## SAUSA300_1006 UPF0637 protein SAUSA300_1006, Staphylococcus aureus

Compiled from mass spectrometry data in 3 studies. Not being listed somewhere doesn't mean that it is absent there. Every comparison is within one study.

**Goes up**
* 6 µM L15 (5 h) vs DMSO, in Staphylococcus aureus USA300 Lac (JE2) cells: 1.9x (n=4)
* 16 h vs 3 h of growth, in cells of Staphylococcus aureus USA300 LAC grown in TSB: 1.6x (n=4)
* growth on bovine serum vs growth on BHI, in Staphylococcus aureus JE2 (MRSA) cultures grown on agar: 2.5x (n=5)
* growth in milk vs growth on BHI, in Staphylococcus aureus JE2 (MRSA) cultures grown on agar: 2.6x (n=5)